# Mitochondrial phosphate transporter (LOC548006) in Glycine max

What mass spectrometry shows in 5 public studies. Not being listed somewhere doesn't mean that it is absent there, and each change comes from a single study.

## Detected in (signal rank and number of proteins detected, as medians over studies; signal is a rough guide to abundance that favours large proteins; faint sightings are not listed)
root  #250 of 5500 (1 study)
leaf  #670 of 4500 (2 studies, 330 to 1000)
radicle  #1900 of 3100 (1 study)
alternative protein food  #2400 of 4300 (1 study)